Caenorhabditis elegans CELE_M60.4 (MARVEL domain-containing protein) [Q7Z2A6]

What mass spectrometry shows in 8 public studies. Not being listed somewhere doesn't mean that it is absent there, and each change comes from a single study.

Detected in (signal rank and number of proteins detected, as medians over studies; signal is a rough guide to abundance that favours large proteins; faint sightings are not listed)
- whole body | no. 820 of 5100 (3 studies, 780 to 1200)
- dauer larva | no. 920 of 3100 (1 study)
- larva | no. 1800 of 3300 (1 study)
- whole animal | no. 2700 of 5500 (2 studies, 2100 to 3300)

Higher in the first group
- day 6 vs day 0, wild type — insoluble protein aggregates from Caenorhabditis elegans — quantified only in wt D6 (n=3)
- day 15 vs day 1 of adulthood, wild type — whole adult C. elegans worms — 3.5-fold (n=4)
- adult day 12 vs adult day 2, both control RNAi — whole adult Caenorhabditis elegans worms fed E. coli HT115 — 1.7-fold (n=5)

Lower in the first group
- L3 larvae (exiting dauer) vs dauer larvae — whole daf-2(e1370) mutant Caenorhabditis elegans larvae — 6.2-fold (n=3)